# Glycine max LOC102663960 (galactinol--sucrose galactosyltransferase)

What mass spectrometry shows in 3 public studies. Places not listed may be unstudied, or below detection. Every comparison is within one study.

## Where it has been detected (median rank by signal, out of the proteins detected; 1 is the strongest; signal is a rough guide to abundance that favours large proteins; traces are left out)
radicle | rank 550 of 3100 (1 study)
root | rank 980 of 5500 (1 study)
leaf | rank 2400 of 7200 (1 study)

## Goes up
flooding (2 days) vs non-flooded, in wild type [roots including hypocotyl of 4-day-old soybean seedlings, cultivar Enrei]: 1.7-fold (n=3)